**CPNE3 (Copine 3), Macaca fascicularis**

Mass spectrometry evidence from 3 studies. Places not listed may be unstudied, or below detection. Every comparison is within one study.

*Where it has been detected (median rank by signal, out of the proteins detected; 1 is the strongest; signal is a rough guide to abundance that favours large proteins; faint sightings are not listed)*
- spinal cord: rank 810 of 5200 (1 study)
- liver: rank 1100 of 4300 (1 study)
- cerebral cortex: rank 2000 of 5300 (1 study)

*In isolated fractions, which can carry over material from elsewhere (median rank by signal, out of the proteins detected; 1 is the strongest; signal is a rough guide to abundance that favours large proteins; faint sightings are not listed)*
- cerebral cortex, synaptosomes: rank 1200 of 7900 (1 study)